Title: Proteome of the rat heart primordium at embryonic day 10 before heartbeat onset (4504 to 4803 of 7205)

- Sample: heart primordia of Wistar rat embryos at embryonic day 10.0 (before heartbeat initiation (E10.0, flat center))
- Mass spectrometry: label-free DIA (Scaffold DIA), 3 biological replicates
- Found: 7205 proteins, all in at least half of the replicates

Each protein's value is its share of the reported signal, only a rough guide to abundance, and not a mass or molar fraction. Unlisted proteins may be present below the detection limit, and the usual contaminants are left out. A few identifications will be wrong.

4504. Ostf1 [Q6P686] — 7.9 ppm
4505. Wdr35 [A6N6J5] — 7.9 ppm
4506. Stx17 [Q9Z158] — 7.9 ppm
4507. Bbs1 [D4A4U2] — 7.9 ppm
4508. Qtrt2 [M0RB91] — 7.9 ppm
4509. Cenpc [E9PSW8] — 7.9 ppm
4510. Fsd1 [B1H2A2] — 7.9 ppm
4511. Hdac4 [Q99P99] — 7.9 ppm
4512. Tomm22 [Q75Q41] — 7.8 ppm
4513. Wdfy3 [A0A0G2K9M4] — 7.8 ppm
4514. A0A0G2JZJ9 – Complex I-15 kDa — 7.8 ppm
4515. Chst14 [B2GV63] — 7.8 ppm
4516. Cep85 [A0A0G2JUV7] — 7.8 ppm
4517. Alas1 [P13195] — 7.8 ppm
4518. Dtd2 [B0K034] — 7.8 ppm
4519. Tango6 [D4AAU1] — 7.8 ppm
4520. Nkapd1 [B1WC13] — 7.8 ppm
4521. Pcolce [O08628] — 7.8 ppm
4522. Nudt14 [D4A1D4] — 7.8 ppm
4523. Ttc21b [D4A333] — 7.8 ppm
4524. Uck1 [B5DF24] — 7.8 ppm
4525. LOC100911365 [D3ZVI9] — 7.7 ppm
4526. Fmnl2 [A0A0G2K132] — 7.7 ppm
4527. Cep135 [D3ZI35] — 7.7 ppm
4528. Ccdc102a [D3ZSR7] — 7.7 ppm
4529. Shcbp1 [A0A0G2K2J0] — 7.7 ppm
4530. Mbip [F1LRS1] — 7.7 ppm
4531. Shroom3 [F1LP26] — 7.7 ppm
4532. Sdf2 [D4A4H5] — 7.7 ppm
4533. Aagab [Q9R0Z7] — 7.7 ppm
4534. Acacb [E9PSQ0] — 7.7 ppm
4535. Kat2a [D4ACX5] — 7.7 ppm
4536. Chchd7 [D4AC73] — 7.7 ppm
4537. Guf1 [D3ZHF8] — 7.7 ppm
4538. Atxn7l3b [D3ZFQ1] — 7.7 ppm
4539. Deptor [F1M8Y4] — 7.7 ppm
4540. Dhcr7 [Q9Z2Z8] — 7.7 ppm
4541. Derpc [B2RYL1] — 7.7 ppm
4542. Sptlc1 [D4A2H2] — 7.7 ppm
4543. Ankrd11 [D3ZSU6] — 7.7 ppm
4544. Tjp3 [D3Z8G7] — 7.7 ppm
4545. Rchy1 [Q5XIE4] — 7.7 ppm
4546. Plvap [Q9WV78] — 7.7 ppm
4547. Rest [O54963] — 7.7 ppm
4548. Bex1 [Q3MKQ2] — 7.7 ppm
4549. Sapcd2 [B0BN66] — 7.6 ppm
4550. Pphln1 [D4A9M4] — 7.6 ppm
4551. Nsmce1 [Q499U6] — 7.6 ppm
4552. Trmt13 [B2GV29] — 7.6 ppm
4553. Wdr90 [D3ZMM2] — 7.6 ppm
4554. Plekhg3 [D3ZA21] — 7.6 ppm
4555. Coil [E9PTJ1] — 7.6 ppm
4556. Sema4b [F1LSV0] — 7.6 ppm
4557. Nipsnap3b [Q5M949] — 7.6 ppm
4558. Smad5 [Q9R1V3] — 7.6 ppm
4559. Maged1 [Q9ES73] — 7.6 ppm
4560. Ift70b [B2RYD6] — 7.6 ppm
4561. Rab12 [P35284] — 7.6 ppm
4562. Trappc13 [Q5M887] — 7.6 ppm
4563. Itgb3 [Q8R2H2] — 7.6 ppm
4564. Asmtl [D4AA35] — 7.6 ppm
4565. Znf22 [Q9ERU2] — 7.6 ppm
4566. Ggcx [O88496] — 7.6 ppm
4567. Bicra [D3ZQW8] — 7.5 ppm
4568. Wbp4 [Q5HZF2] — 7.5 ppm
4569. Rpia [D4A7L6] — 7.5 ppm
4570. Tbc1d23 [D4AAH9] — 7.5 ppm
4571. Ralgapa2 [P86411] — 7.5 ppm
4572. Ap1s2 [B2GV08] — 7.5 ppm
4573. Plcd1 [P10688] — 7.5 ppm
4574. Fbxo42 [A0A0G2JTS9] — 7.5 ppm
4575. Tom1l2 [A0A0G2K9L2] — 7.5 ppm
4576. Chkb [O54783] — 7.5 ppm
4577. RGD1564855 [A0A0G2K0H9] — 7.5 ppm
4578. Stat1 [A0A0G2JX93] — 7.5 ppm
4579. Mtmr9 [Q5XIN4] — 7.5 ppm
4580. Aga [P30919] — 7.5 ppm
4581. Wdr81 [D4A929] — 7.5 ppm
4582. Slc25a17 [B2GUY8] — 7.5 ppm
4583. Gstcd [A0A0G2K635] — 7.4 ppm
4584. Mxra8 [Q5XI43] — 7.4 ppm
4585. Ccnb1 [P30277] — 7.4 ppm
4586. Snx15 [Q4V896] — 7.4 ppm
4587. Tyw3 [D3ZHR8] — 7.4 ppm
4588. Eef1a2 [P62632] — 7.4 ppm
4589. Rint1 [D4A4T6] — 7.4 ppm
4590. Pdf [F1LVY9] — 7.4 ppm
4591. Abhd6 [Q5XI64] — 7.4 ppm
4592. Znf24 [Q7TNK3] — 7.4 ppm
4593. Ascc2 [D3ZPJ9] — 7.4 ppm
4594. Cog2 [D3ZT01] — 7.4 ppm
4595. Svep1 [P0C6B8] — 7.3 ppm
4596. Tstd2 [D4ADA5] — 7.3 ppm
4597. Actr5 [D3ZAQ1] — 7.3 ppm
4598. Pygo2 [B5DFG8] — 7.3 ppm
4599. Alkbh4 [B2GV83] — 7.3 ppm
4600. Rab1b [P10536] — 7.3 ppm
4601. Itpk1 [A0A0G2K7L4] — 7.3 ppm
4602. Ptov1 [Q5U2W6] — 7.3 ppm
4603. Bcl2l13 [D3ZT71] — 7.3 ppm
4604. Pdcd2l [D3ZSC2] — 7.3 ppm
4605. Agt [P01015] — 7.3 ppm
4606. Aven [D3Z853] — 7.3 ppm
4607. Naa20 [B2RZ44] — 7.3 ppm
4608. Tm9sf1 [Q66HF2] — 7.3 ppm
4609. Plekhf1 [Q68FU1] — 7.3 ppm
4610. Plgrkt [D4ACN8] — 7.3 ppm
4611. Rbsn [D3ZL11] — 7.3 ppm
4612. Pnmt [P10937] — 7.3 ppm
4613. Ephx1 [P07687] — 7.3 ppm
4614. Fndc3b [D4A0W7] — 7.3 ppm
4615. Dus1l [Q8K582] — 7.3 ppm
4616. Atp6ap1 [O54715] — 7.3 ppm
4617. Tnpo2 [D3ZER6] — 7.3 ppm
4618. Selenop [P25236] — 7.3 ppm
4619. Ocrl [D3ZGS3] — 7.3 ppm
4620. Kyat3 [Q58FK9] — 7.3 ppm
4621. Slc39a10 [D4A517] — 7.3 ppm
4622. Pdzd8 [D3ZXY2] — 7.2 ppm
4623. Pms2 [B1H246] — 7.2 ppm
4624. Rmnd1 [E9PU34] — 7.2 ppm
4625. Fmnl3 [A0A0G2JXC2] — 7.2 ppm
4626. Pop4 [Q5M882] — 7.2 ppm
4627. Gpx7 [D3ZQI1] — 7.2 ppm
4628. Efemp2 [A0A0G2K2R5] — 7.2 ppm
4629. Klhdc2 [Q3KRE6] — 7.2 ppm
4630. Gins1 [B2RZ16] — 7.2 ppm
4631. Bid [Q9JLT6] — 7.2 ppm
4632. Ndufaf7 [Q5XI79] — 7.2 ppm
4633. Ilvbl [D4ACG2] — 7.2 ppm
4634. Faap100 [D3ZX03] — 7.2 ppm
4635. Nsmce4a [D3Z9K8] — 7.2 ppm
4636. Mt2 [P04355] — 7.2 ppm
4637. Evl [O08719] — 7.2 ppm
4638. Scaf4 [Q63627] — 7.1 ppm
4639. Pigo [D3ZTP8] — 7.1 ppm
4640. Dnajc5 [P60905] — 7.1 ppm
4641. LOC691918 [A0A0G2K233] — 7.1 ppm
4642. Selenof [Q923V8] — 7.1 ppm
4643. Vat1l [M0R3N4] — 7.1 ppm
4644. Arl6ip1 [Q7TMZ5] — 7.1 ppm
4645. Tfap4 [D3ZJT6] — 7.1 ppm
4646. Q5U2Q3 – Ester hydrolase C11orf54 homolog — 7.1 ppm
4647. Mgme1 [Q5PPI6] — 7.1 ppm
4648. Kif21b [F1M5N7] — 7.1 ppm
4649. Fblim1 [A0A0G2K995] — 7.1 ppm
4650. Selenot [Q1H5H1] — 7.1 ppm
4651. Nadsyn1 [Q812E8] — 7.1 ppm
4652. Coasy [Q5XIA5] — 7.1 ppm
4653. Insr [P15127] — 7.1 ppm
4654. Kbtbd2 [D3ZVS6] — 7.1 ppm
4655. Kif3b [D3ZI07] — 7.1 ppm
4656. Dnajc19 [M0R6L8] — 7.1 ppm
4657. Nipsnap2 [Q5RK08] — 7.1 ppm
4658. Slc38a4 [Q9EQ25] — 7.1 ppm
4659. Mapk8 [P49185] — 7.1 ppm
4660. Ptprk [A5I9F0] — 7 ppm
4661. Pex6 [P54777] — 7 ppm
4662. Hsdl2 [Q4V8F9] — 7 ppm
4663. Tmod1 [P70567] — 7 ppm
4664. Nrbf2 [Q9QYK3] — 7 ppm
4665. Cux1 [P53565] — 7 ppm
4666. Ciao1 [Q5M7T1] — 7 ppm
4667. Ears2 [M0RAI4] — 7 ppm
4668. Pigx [Q60GF7] — 7 ppm
4669. C2cd5 [A0A0G2K543] — 7 ppm
4670. Smap2 [B1WBX6] — 7 ppm
4671. Exosc7 [G3V6K3] — 7 ppm
4672. Fst [P21674] — 7 ppm
4673. Zfp185 [A0A0G2JUQ6] — 7 ppm
4674. Pnpo [O88794] — 6.9 ppm
4675. Tubgcp5 [D4A2A9] — 6.9 ppm
4676. Shq1 [B4F784] — 6.9 ppm
4677. App [P08592] — 6.9 ppm
4678. Mrps17 [D3ZTR1] — 6.9 ppm
4679. Map7 [A0A0G2KB52] — 6.9 ppm
4680. Epha7 [P54759] — 6.9 ppm
4681. Vps33a [Q63615] — 6.9 ppm
4682. Dennd6a [D4A544] — 6.9 ppm
4683. Crot [P11466] — 6.9 ppm
4684. Tmem120a [Q5HZE2] — 6.9 ppm
4685. Zfp451 [G3V7N7] — 6.9 ppm
4686. Ephb4 [M0RDA4] — 6.9 ppm
4687. Fv1 [F1LMA5] — 6.9 ppm
4688. Krt7 [Q6IG12] — 6.9 ppm
4689. Zfp646 [A0A0G2KA68] — 6.9 ppm
4690. Zdhhc20 [E9PT74] — 6.9 ppm
4691. Rassf2 [Q3B7D5] — 6.9 ppm
4692. LOC100910067 [D3ZH27] — 6.9 ppm
4693. Nudt2 [Q6PEC0] — 6.8 ppm
4694. Map2k3 [B1H230] — 6.8 ppm
4695. Cdc45 [B1WBZ4] — 6.8 ppm
4696. Plpbp [D3ZCA0] — 6.8 ppm
4697. Cfi [Q9WUW3] — 6.8 ppm
4698. Cep120 [D4A3J3] — 6.8 ppm
4699. Tnip1 [D3ZHV1] — 6.8 ppm
4700. Ppox [D3ZVN7] — 6.8 ppm
4701. Sass6 [D3ZVI7] — 6.8 ppm
4702. Wdfy2 [A0A0G2K8S4] — 6.8 ppm
4703. Sh3bgrl2 [A0A0G2K8I0] — 6.8 ppm
4704. Mcam [Q9EPF2] — 6.8 ppm
4705. Mical3 [D3ZGN7] — 6.8 ppm
4706. Chsy1 [D3ZRM3] — 6.8 ppm
4707. Cenph [F1M389] — 6.8 ppm
4708. Atxn3 [O35815] — 6.8 ppm
4709. Rapgef1 [F1M8L9] — 6.8 ppm
4710. Cadm4 [Q1WIM1] — 6.7 ppm
4711. Rmdn3 [Q66H15] — 6.7 ppm
4712. Prelp [Q9EQP5] — 6.7 ppm, detected in 2 of 3
4713. Prrc1 [Q3T1I4] — 6.7 ppm
4714. Mrpl14 [Q7M0E7] — 6.7 ppm
4715. Usp37 [D4ABE5] — 6.7 ppm
4716. A0A0G2JVI3 – Uncharacterized protein — 6.7 ppm
4717. Sesn3 [D4A469] — 6.7 ppm
4718. Atg3 [Q6AZ50] — 6.7 ppm
4719. Atl3 [Q0ZHH6] — 6.7 ppm
4720. Hibadh [P29266] — 6.7 ppm
4721. Madd [O08873] — 6.7 ppm
4722. Mapk7 [P0C865] — 6.7 ppm
4723. Znf768 [D3ZGK0] — 6.7 ppm
4724. Itpkc [Q80ZG2] — 6.7 ppm
4725. Erbin [M0R9T2] — 6.6 ppm
4726. Msmo1 [O35532] — 6.6 ppm
4727. Odr4 [D3ZV63] — 6.6 ppm
4728. Plcg2 [P24135] — 6.6 ppm
4729. Eif4e2 [A0A0G2K933] — 6.6 ppm
4730. Mrpl48 [D3ZDX7] — 6.6 ppm
4731. Pde6d [D3ZRD3] — 6.6 ppm
4732. Sv2a [Q02563] — 6.6 ppm
4733. Gnpnat1 [B1H249] — 6.6 ppm
4734. Nit1 [Q7TQ94] — 6.6 ppm
4735. Stxbp6 [D3ZCI5] — 6.6 ppm
4736. Cmip [F1M8D3] — 6.6 ppm
4737. Asap2 [A0A0G2K808] — 6.6 ppm
4738. Tanc1 [Q6F6B3] — 6.6 ppm
4739. Tent4b [A0A0G2K239] — 6.6 ppm
4740. Ccdc167 [D3ZGM5] — 6.6 ppm
4741. Patl1 [B5DF93] — 6.5 ppm
4742. Rnf31 [E9PU29] — 6.5 ppm
4743. Ndrg1 [Q6JE36] — 6.5 ppm
4744. Crlf3 [M0RDG7] — 6.5 ppm
4745. Rps4y2 [D3ZX01] — 6.5 ppm
4746. M0RAJ0 – Uncharacterized protein — 6.5 ppm
4747. Sap30 [D3ZC08] — 6.5 ppm
4748. Inf2 [E9PT22] — 6.5 ppm
4749. Limch1 [F1M392] — 6.5 ppm
4750. Dnajc24 [F1M2S2] — 6.5 ppm
4751. Pex2 [P24392] — 6.5 ppm
4752. Fgfr2 [F1LSG7] — 6.5 ppm
4753. Ypel5 [D4A4Q3] — 6.5 ppm
4754. Cyb5b [P04166] — 6.5 ppm
4755. Nfkb2 [Q5U2Z4] — 6.5 ppm
4756. Tram1 [Q5XI41] — 6.5 ppm
4757. Cep78 [F1LP29] — 6.5 ppm
4758. Tmem30a [Q6AY41] — 6.5 ppm
4759. Tmem9 [B5DFJ7] — 6.5 ppm
4760. Brwd3 [D3Z8C5] — 6.5 ppm
4761. Clip2 [O55156] — 6.5 ppm
4762. Sra1 [Q6QGW5] — 6.5 ppm
4763. Trappc3 [Q5U1Z2] — 6.5 ppm
4764. Arl15 [F1M6C4] — 6.5 ppm
4765. Meis1 [B1WC31] — 6.5 ppm
4766. Hook1 [D3ZB48] — 6.5 ppm
4767. Lef1 [Q9QXN1] — 6.5 ppm
4768. Arap1 [F1LM60] — 6.5 ppm
4769. Amfr [A0A0G2K437] — 6.5 ppm
4770. Uqcc1 [Q32Q54] — 6.5 ppm
4771. Tmem67 [P0C152] — 6.4 ppm
4772. Sulf1 [Q8VI60] — 6.4 ppm
4773. Dapk1 [A0A0G2K5V8] — 6.4 ppm
4774. Hmgcr [P51639] — 6.4 ppm
4775. AABR07026291.1 [Q7TQ77] — 6.4 ppm
4776. Pwwp2a [B2RYP9] — 6.4 ppm
4777. Neu1 [Q99PW3] — 6.4 ppm
4778. Mbtd1 [M0R9N9] — 6.4 ppm
4779. Prkag2 [A0A140UHX4] — 6.4 ppm
4780. Mtif2 [F7FDM3] — 6.4 ppm
4781. Adat3 [Q561R2] — 6.4 ppm
4782. Clspn [D3ZHC3] — 6.4 ppm
4783. Emc4 [D4A0W1] — 6.4 ppm
4784. Hscb [D3ZME7] — 6.4 ppm
4785. Azgp1 [Q63678] — 6.4 ppm
4786. Rrn3 [B2GV13] — 6.4 ppm
4787. Zswim8 [A0A0G2K9R0] — 6.4 ppm
4788. Plxnd1 [D4AA77] — 6.4 ppm
4789. Agap1 [A0A0G2K847] — 6.4 ppm
4790. Tacc2 [A0A0G2K598] — 6.3 ppm
4791. Crybg3 [M0RDY6] — 6.3 ppm
4792. Ska1 [B0BN28] — 6.3 ppm
4793. Mib2 [Q68LP1] — 6.3 ppm
4794. Ccdc97 [D4A4L2] — 6.3 ppm
4795. L3mbtl3 [D3ZJT9] — 6.3 ppm
4796. Man1b1 [B2GUY0] — 6.3 ppm
4797. F1M927 – 40S ribosomal protein S27a — 6.3 ppm, detected in 2 of 3
4798. Gon4l [Q535K8] — 6.3 ppm
4799. Stra6 [Q4QR83] — 6.3 ppm
4800. Sash1 [F1LU97] — 6.3 ppm
4801. Fpgs [M0R401] — 6.3 ppm
4802. Tbc1d9b [F1LRL4] — 6.3 ppm
4803. Cnot4 [Q498M7] — 6.3 ppm